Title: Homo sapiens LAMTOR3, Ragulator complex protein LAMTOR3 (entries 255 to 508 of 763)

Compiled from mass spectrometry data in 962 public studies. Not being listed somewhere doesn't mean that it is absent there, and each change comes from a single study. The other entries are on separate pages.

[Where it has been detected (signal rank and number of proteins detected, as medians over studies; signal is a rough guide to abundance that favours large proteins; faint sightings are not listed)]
  HGEK-16 gingival keratinocytes (Homo sapiens with Aggregatibacter aphrophilus with Aggregatibacter actinomycetemcomitans): #1600 of 3300 (1 study)
  trophectoderm-like cells: #2500 of 8600 (1 study)
  occipital cortex: #1700 of 3800 (1 study)
  ARPE-19 cells: #2200 of 6600 (2 studies, 1300 to 3100)
  liver sinusoidal endothelial cells: #2300 of 6800 (1 study)
  THP-1 cells (Homo sapiens with Semliki Forest virus): #1900 of 4900 (1 study)
  Ramos cells: #2200 of 6600 (3 studies, 2100 to 2700)
  ovarian tumor: #2300 of 7300 (3 studies, 1300 to 3400)
  induced pluripotent stem cells: #2400 of 7700 (13 studies, middle half 1500 to 2600)
  iPS cells: #2200 of 6700 (2 studies, 2200 to 2300)
  articular chondrocytes: #2300 of 7200 (1 study)
  iPSC-derived neurons: #2300 of 6800 (4 studies, 1600 to 2400)
  synovial fibroblasts: #2100 of 6000 (1 study)
  NCI-H292 cells: #1200 of 2000 (1 study)
  H226 cells: #1600 of 3100 (1 study)
  HEK293 cells: #2300 of 6600 (33 studies, middle half 1700 to 3200)
  HepaRG cells: #1200 of 1800 (1 study)
  keratinocytes: #1800 of 4200 (5 studies, 89 to 2000)
  U251 cells: #2100 of 5400 (3 studies, 2000 to 3600)
  temporal lobe: #1700 of 3800 (1 study)
  medulloblastoma tumor: #2600 of 8300 (1 study)
  SK-MEL-147 cells: #2500 of 8000 (1 study)
  skull: #1800 of 4200 (2 studies, 1400 to 2300)
  SK-MEL-28 cells: #2900 of 11000 (1 study)
  HFF-1 cells (Homo sapiens with Human betaherpesvirus 5): #2000 of 5100 (1 study)
  2102Ep cells: #1600 of 3200 (1 study)
  colorectal tumor: #2000 of 5100 (4 studies, 1400 to 2300)
  293T cells (Homo sapiens with Severe acute respiratory syndrome coronavirus 2): #2500 of 7600 (1 study)
  DLD-1 cells: #2200 of 5600 (6 studies, 1300 to 2600)
  HCC1937 cells: #1800 of 4100 (1 study)
  HEK293T cells: #2200 of 5800 (34 studies, middle half 1500 to 2600)
  ALL-SIL cells: #1700 of 3300 (1 study)
  astrocytes (Homo sapiens with Human immunodeficiency virus 1 with Severe acute respiratory syndrome coronavirus 2): #2200 of 5600 (1 study)
  cerebral cortex: #2200 of 5600 (3 studies, 2000 to 3400)
  SaOS-2 cells: #2100 of 5400 (2 studies, 700 to 3600)
  medulloblastoma: #2500 of 7700 (2 studies, 2500 to 2600)
  prostate tumor orthograft (Homo sapiens with Mus musculus): #1600 of 3000 (1 study)
  KYSE-270 cells: #2700 of 8300 (1 study)
  LPS141 cells: #2700 of 8200 (1 study)
  paraganglioma: #1700 of 3500 (1 study)
  22Rv1 cells: #2200 of 5600 (6 studies, 800 to 3400)
  meibomian gland carcinoma cells: #1800 of 3800 (1 study)
  Ewing sarcoma cells: #2500 of 7300 (1 study)
  iris: #1600 of 2800 (1 study)
  pluripotent stem cell-derived neurons: #1900 of 4100 (1 study)
  kidney tubular epithelial cells: #2800 of 9200 (1 study)
  K562 cells: #2300 of 6200 (20 studies, middle half 1600 to 3100)
  muscle-tendon tissue: #1600 of 3000 (1 study)
  HSC-6 cells: #1700 of 3200 (1 study)
  iPSC-derived podocytes: #1700 of 3400 (1 study)
  LS174T cells: #2100 of 4700 (2 studies, 2000 to 2100)
  WM239A cells: #2500 of 7200 (1 study)
  dental pulp stem cells: #2000 of 4400 (1 study)
  skin: #1900 of 4200 (6 studies, 1100 to 2100)
  293T cells: #2200 of 5400 (2 studies, 1900 to 2500)
  iPSC-derived midbrain progenitor cells: #2400 of 6700 (1 study)
  esophagus: #2300 of 5800 (3 studies, 1900 to 3800)
  intracellular in epithelial cells (Pseudomonas aeruginosa with Homo sapiens): #2000 of 4200 (1 study)
  DKFZ-BT40 cells: #2300 of 5600 (1 study)
  bone marrow plasma cells: #1900 of 3900 (1 study)
  prostate cancer cells: #2800 of 8400 (2 studies, 2300 to 3200)
  dorsolateral prefrontal cortex: #1600 of 2800 (1 study)
  spleen: #1700 of 3200 (1 study)
  vertebra: #2300 of 5700 (1 study)
  HK-2 cells: #2100 of 4600 (2 studies, 1000 to 3100)
  colon mucosa: #2000 of 4100 (2 studies, 1800 to 2100)
  mesenchymal stem cells: #1800 of 3300 (3 studies, 1100 to 2500)
  MV4-11 cells: #2400 of 6300 (6 studies, 1500 to 3100)
  femoral artery: #1900 of 3600 (1 study)
  glioma stem cells: #2800 of 8500 (2 studies, 2800 to 2900)
  frontal cortex: #1900 of 3700 (3 studies, 1800 to 2000)
  SK-HEP-1 cells: #1900 of 3600 (1 study)
  OVCAR-8 cells: #2500 of 6300 (2 studies, 2400 to 2600)
  Jurkat cells: #2600 of 6800 (11 studies, middle half 2200 to 4500)
  EBC-1 cells: #2200 of 5000 (2 studies, 2000 to 2400)
  lung: #1700 of 3100 (7 studies, 1100 to 3800)
  KM12 cells: #2300 of 5500 (2 studies, 1700 to 2900)
  cancer cell lines: #2700 of 7300 (1 study)
  premotor cortex: #1900 of 3700 (1 study)
  cultured cancer cells: #2900 of 8300 (1 study)
  KGN cells: #2000 of 4100 (3 studies, 1200 to 2800)
  NB4 cells: #2200 of 4900 (2 studies, 1300 to 3100)
  iPSC-derived cardiac cells: #2600 of 6800 (1 study)
  astrocytes (Homo sapiens with Severe acute respiratory syndrome coronavirus 2): #2300 of 5600 (1 study)
  U2OS cells: #2500 of 6400 (11 studies, middle half 1300 to 2800)
  MDA-MB-231 cells: #2500 of 6200 (15 studies, middle half 2300 to 3000)
  lung tumor: #2200 of 4700 (5 studies, 1400 to 2900)
  CD4+ CAR-T cells: #2300 of 5100 (1 study)
  Mono-Mac-6 cells: #2400 of 6000 (1 study)
  NCI-H838 cells: #1800 of 3100 (1 study)
  T cells: #1800 of 3300 (4 studies, 650 to 2600)
  SW48 cells: #1900 of 3400 (1 study)
  thymus: #1800 of 3100 (1 study)
  colon organoids: #2400 of 5400 (2 studies, 1700 to 3000)
  osteoblasts: #2700 of 7100 (1 study)
  telencephalic organoids: #2500 of 5900 (1 study)
  pancreatic islets: #2200 of 4700 (3 studies, 1000 to 2200)
  EOL-1 cells: #2500 of 5900 (1 study)
  Huh7 xenograft tumor (Homo sapiens with Mus musculus): #2200 of 4400 (1 study)
  cortical organoids: #2400 of 5400 (2 studies, 2300 to 2500)
  RC-K8 cells: #2900 of 7800 (1 study)
  SKM-1 cells: #2500 of 6000 (1 study)
  Caco-2 cells: #2200 of 4500 (3 studies, 1800 to 3700)
  A549 cells: #2800 of 7200 (13 studies, middle half 2300 to 3500)
  A-498 cells: #2400 of 5300 (2 studies, 2200 to 2600)
  SF188 cells: #1700 of 2800 (1 study)
  Panc-1 cells: #2800 of 7200 (4 studies, 2300 to 3300)
  OV81.2 cells: #2800 of 7200 (1 study)
  Huh7 cells: #2800 of 7200 (9 studies, middle half 1400 to 3000)
  A549 cells (Homo sapiens with Influenza A virus): #2800 of 7100 (4 studies, 1800 to 4200)
  neural stem cells: #3000 of 8400 (2 studies, 2200 to 3900)
  Huh7 cells (Homo sapiens with Severe acute respiratory syndrome coronavirus 2): #2500 of 5900 (2 studies, 2400 to 2600)
  hippocampus: #2100 of 4100 (2 studies, 1900 to 2400)
  middle temporal gyrus: #1900 of 3200 (1 study)
  EA.hy926 cells: #2900 of 7900 (2 studies, 2100 to 3800)
  HepG2 cells: #2700 of 6400 (18 studies, middle half 2300 to 3500)
  hepatocyte spheroids: #1900 of 3200 (1 study)
  hepatocytes: #2300 of 4800 (4 studies, 1900 to 2800)
  SD-1 cells: #2500 of 5700 (1 study)
  IMR-32 cells: #1900 of 3200 (1 study)
  colon: #2300 of 4800 (3 studies, 2300 to 2500)
  HBLAK cells: #1600 of 2400 (1 study)
  BT-474 cells: #2600 of 6100 (3 studies, 1400 to 3100)
  bone marrow mesenchymal stem cells: #2500 of 5500 (2 studies, 2100 to 2900)
  DU145 cells: #2600 of 6200 (2 studies, 2600 to 2700)
  intermediate monocytes: #2200 of 4100 (1 study)
  OE19 cells: #1900 of 3200 (1 study)
  soleus muscle: #2000 of 3600 (1 study)
  PSN1 cells: #3200 of 8900 (1 study)
  gastric cancer cell lines: #2900 of 7500 (1 study)
  placenta barrier model: #2800 of 7000 (1 study)
  MCF-7 cells: #2400 of 4800 (22 studies, middle half 1700 to 3200)
  RPTEC/TERT1 cells: #2000 of 3300 (2 studies, 1600 to 2400)
  sensorimotor cortex: #1900 of 3200 (1 study)
  NT2-D1 cells: #2400 of 4800 (1 study)
  Kasumi-1 cells: #2500 of 5200 (2 studies, 2400 to 2500)
  MM6 cells: #2600 of 5900 (1 study)
  HL-60 cells: #2500 of 5500 (4 studies, 1400 to 3800)
  NCI-H1975 cells: #2500 of 5500 (2 studies, 2000 to 3000)
  SUP-T1 cells: #1900 of 3100 (1 study)
  visceral adipose tissue: #1700 of 2500 (1 study)
  LM3 cells: #2500 of 5300 (1 study)
  HT-1080 cells: #2800 of 6600 (4 studies, 1800 to 4300)
  Huh7 cells (Homo sapiens with SARS coronavirus): #2800 of 6500 (1 study)
  Tig120 fibroblasts: #2000 of 3500 (1 study)
  A375 cells: #2700 of 6000 (12 studies, middle half 1800 to 3300)
  SK-N-BE(2) cells: #2600 of 5600 (1 study)
  NIH:OVCAR-3 cells: #2400 of 4900 (1 study)
  SW480 cells: #3100 of 7900 (5 studies, 1500 to 4100)
  midbrain organoids: #1700 of 2500 (1 study)
  OCI-AML5 cells: #2700 of 5900 (1 study)
  ML-2 cells: #2600 of 5800 (1 study)
  endothelial cells: #2300 of 4300 (1 study)
  SK-N-SH cells (Homo sapiens with Severe acute respiratory syndrome coronavirus 2): #2400 of 4600 (1 study)
  HUVEC-CS cells: #2700 of 5900 (1 study)
  monocytes: #1900 of 3000 (3 studies, 1600 to 2000)
  ERα-CALUX cells: #2400 of 4700 (1 study)
  KARPAS-45 cells: #2000 of 3400 (1 study)
  breast tumor: #2200 of 4000 (4 studies, 1500 to 4700)
  OCI-AML3 cells: #2300 of 4300 (3 studies, 2100 to 2900)
  iPSC-derived retinal pigment epithelium: #3100 of 7600 (1 study)
  pancreatic duct-like organoids: #2500 of 5200 (2 studies, 2200 to 2900)
  craniopharyngioma: #2100 of 3600 (1 study)
  low-density neutrophils: #2000 of 3200 (1 study)
  HBEC3-KT cells: #2400 of 4600 (1 study)
  SET-2 cells: #2700 of 5900 (1 study)
  ME-1 cells: #2700 of 5800 (1 study)
  HSB-2 cells: #2100 of 3300 (1 study)
  coronary artery smooth muscle cells: #2300 of 4000 (1 study)
  RKO cells: #2900 of 6600 (4 studies, 1600 to 3400)
  HCT116 cells: #2700 of 5700 (21 studies, middle half 2100 to 3700)
  GAMG cells: #3000 of 7000 (2 studies)
  bladder cancer cell lines: #2500 of 4900 (1 study)
  hippocampal graft (Homo sapiens with Mus musculus): #3100 of 7600 (1 study)
  renal proximal tubular epithelial cells: #2900 of 6400 (1 study)
  right atrium: #2600 of 5200 (2 studies, 1600 to 3600)
  pericytes: #2900 of 6500 (1 study)
  SW620 cells: #3100 of 7200 (2 studies, 2100 to 4100)
  olfactory bulb: #1900 of 2700 (1 study)
  PNT1A cells: #2600 of 5300 (1 study)
  ACHN cells: #2100 of 3400 (1 study)
  IGROV1 cells: #2600 of 5200 (1 study)
  H1975 cells: #2000 of 3000 (1 study)
  HEL cells: #2700 of 5500 (1 study)
  BT-549 cells: #3100 of 7000 (3 studies, 2100 to 4000)
  A549 cells (Homo sapiens with Severe acute respiratory syndrome coronavirus 2): #2300 of 4100 (4 studies, 1500 to 4400)
  hCMEC/D3 cells: #2700 of 5500 (2 studies, 2000 to 3400)
  MDA-MB-468 cells: #2700 of 5400 (4 studies, 1800 to 3700)
  P12-ICHIKAWA cells: #2100 of 3300 (1 study)
  cytotrophoblast progenitor cells: #2000 of 2900 (1 study)
  SeAx cells: #2200 of 3500 (1 study)
  temporal cortex: #2700 of 5300 (1 study)
  cartilage chondrocytes: #2000 of 3100 (1 study)
  memory T cells: #2700 of 5500 (1 study)
  OVSAHO cells: #2600 of 5000 (1 study)
  colorectal adenoma: #2700 of 5200 (2 studies, 1900 to 3400)
  white matter: #2200 of 3600 (1 study)
  KURAMOCHI cells: #2600 of 5100 (1 study)
  MDA-MB-415 cells: #2400 of 4000 (1 study)
  SIG-M5 cells: #2800 of 5800 (1 study)
  brain microvascular endothelial cells: #2600 of 4900 (5 studies, 2000 to 2800)
  LS1034 cells: #3300 of 7900 (1 study)
  lung microvascular endothelial cells: #2500 of 4600 (1 study)
  UPMM3 cells: #2100 of 3200 (1 study)
  PLB-985 cells: #2900 of 5900 (1 study)
  H4 neuroglioma cells: #2200 of 3500 (1 study)
  PL-21 cells: #2900 of 5700 (1 study)
  PEO1 cells: #3000 of 6300 (1 study)
  liver: #2600 of 4800 (16 studies, middle half 2000 to 2900)
  LNCaP AI cells: #3100 of 6700 (1 study)
  giant cell tumor of bone cells: #3200 of 7000 (1 study)
  mammary epithelial and breast cancer cell lines: #2500 of 4300 (1 study)
  CaOV3 cells: #2700 of 5000 (1 study)
  cerebellum: #2200 of 3300 (3 studies, 1000 to 2200)
  HepAD38 cells: #2500 of 4400 (1 study)
  renal proximal tubular epithelial cells (Homo sapiens with BK polyomavirus): #3000 of 6400 (1 study)
  kidney cortex: #3000 of 6200 (1 study)
  SK-N-BE(2) cells (Homo sapiens with Human alphaherpesvirus 3): #2900 of 5600 (1 study)
  OMM2.3 cells: #2200 of 3300 (1 study)
  ileum: #2300 of 3500 (1 study)
  valve interstitial cells: #3300 of 7600 (1 study)
  Burkitt lymphoma tumor: #2700 of 4900 (1 study)
  iPSC-derived myoblasts: #2900 of 5700 (1 study)
  Huh7 cells (Homo sapiens with MERS coronavirus): #3200 of 6900 (1 study)
  HEL92.1.7 cells: #2900 of 5800 (1 study)
  tumor pericytes: #2900 of 5600 (1 study)
  OCI-AML2 cells: #2800 of 5200 (2 studies, 2700 to 2900)
  SUM159PT cells: #3000 of 6000 (4 studies, 2500 to 3300)
  naive T cells: #2900 of 5400 (1 study)
  placental villi (Homo sapiens with Zika virus): #2200 of 3200 (1 study)
  MIA PaCa-2 cells: #2800 of 5200 (5 studies, 1600 to 3200)
  UT-7 cells: #3000 of 5900 (1 study)
  HPB-ALL cells: #2200 of 3200 (1 study)
  liver spheroids: #3000 of 5900 (1 study)
  RPE1 cells: #2800 of 5100 (2 studies, 2400 to 3200)
  cardiac microtissue: #2300 of 3300 (1 study)
  placental villi: #2200 of 3200 (1 study)
  SU.86.86 cells: #3500 of 7900 (1 study)
  cultured adipocytes: #3100 of 6000 (1 study)
  dermal lymphatic endothelial cells: #2700 of 4600 (1 study)
  primary hepatocytes: #2900 of 5400 (2 studies, 2500 to 3300)
  pancreatic stroma: #2900 of 5300 (1 study)
  lymphoma cell lines: #3800 of 9100 (1 study)
  HCT-15 cells: #3100 of 5900 (2 studies, 2700 to 3400)
  AsPC-1 cells: #2900 of 5300 (2 studies, 2100 to 3800)
  SCaBER cells: #2900 of 5400 (1 study)
  embryonic stem cells: #3400 of 7200 (3 studies, 3000 to 3900)
  hESC-derived organoids: #3400 of 7200 (1 study)
  cervical squamous cell carcinoma cells: #3200 of 6300 (1 study)
  neuroblastoma cells: #2500 of 3800 (1 study)
  KG-1a cells: #3100 of 6000 (1 study)
  NCI-H2030 cells: #3300 of 6500 (2 studies, 2700 to 3900)
  RS4;11 cells: #3100 of 5800 (1 study)
  WaGa cells (Homo sapiens with Merkel cell polyomavirus): #2600 of 4200 (1 study)